**Small molecules in human feces from a hyperbaric exposure study**

Stool samples were collected from people taking part in a study of hyperbaric exposure, on several days over the course of the study, and analysed by reversed-phase liquid chromatography with tandem mass spectrometry in positive mode. Compounds were named by matching their fragment spectra to reference libraries, so the list covers only molecules that ionize well and have library matches.

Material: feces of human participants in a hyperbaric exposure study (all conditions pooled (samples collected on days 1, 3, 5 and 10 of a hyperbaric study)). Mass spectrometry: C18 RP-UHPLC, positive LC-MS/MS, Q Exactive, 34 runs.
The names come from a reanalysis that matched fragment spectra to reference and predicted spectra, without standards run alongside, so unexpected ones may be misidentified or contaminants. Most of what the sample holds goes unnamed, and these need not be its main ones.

Name	Runs found in
Tyrosyl-proline	23/34
Asp-Phe	17/34
Thr-Phe	16/34
Valylproline	14/34
Methionine	13/34
Tyrosine	13/34
Asparaginyl-phenylalanine	12/34
Glutamic acid	10/34
Piperine	10/34
N,N'-Diacetylcadaverine	9/34
Glycyl-phenylalanine	8/34
Met-Val	7/34
Trp-Gly	7/34
Met-Phe	6/34
N-Acetylputrescine	6/34
Pantothenic acid	6/34
pyroGlu-Pro	6/34
Arginine	5/34
Gabapentin	5/34
Phenylacetylglutamine	5/34
Tetrahydroharman-3-carboxylic acid	5/34
4-Acetamidobenzoic acid	4/34
Thr-Pro	4/34
Gly-Tyr	3/34
Lithocholic acid	3/34
N-Acetylmesalazine	3/34
Phenylacetylglutamic acid	3/34
12-Ketolithocholic acid	2/34
Citalopram	2/34
Desacetyldiltiazem	2/34
N,N'-Diacetylputrescine	2/34
Val-Trp	2/34

Short dipeptides, many containing phenylalanine, tyrosine or proline, are the most frequently identified compounds, consistent with protein breakdown in the gut. Lithocholic acid, 12-ketolithocholic acid and phenylacetylglutamine are products of gut bacterial metabolism, and piperine most likely comes from the diet. Several drugs or their metabolites, such as gabapentin, citalopram, desacetyldiltiazem and N-acetylmesalazine, probably reflect medications taken by some participants. The runs include repeat samples from the same participants on different days, so run counts may overstate how many people a compound was found in.